**XP_003354050.1 (elongation factor 2 isoform X1), Sus scrofa**

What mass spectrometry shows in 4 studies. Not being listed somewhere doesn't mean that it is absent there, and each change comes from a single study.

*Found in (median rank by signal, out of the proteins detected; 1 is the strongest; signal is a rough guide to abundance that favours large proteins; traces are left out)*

- muscle satellite cells | rank 41 of 2700 (1 study)
- skeletal muscle (upper arm) | rank 65 of 1600 (1 study)
- skeletal muscle (thigh) | rank 71 of 1700 (1 study)
- skeletal muscle | rank 78 of 1800 (2 studies, 64 to 93)
- maxillary alveolar bone | rank 49 of 430 (1 study)
- mandibular alveolar bone | rank 52 of 400 (1 study)
- triceps brachii muscle | rank 88 of 950 (1 study)
- biceps femoris muscle | rank 87 of 910 (1 study)
- heart | rank 150 of 1300 (2 studies, 93 to 210)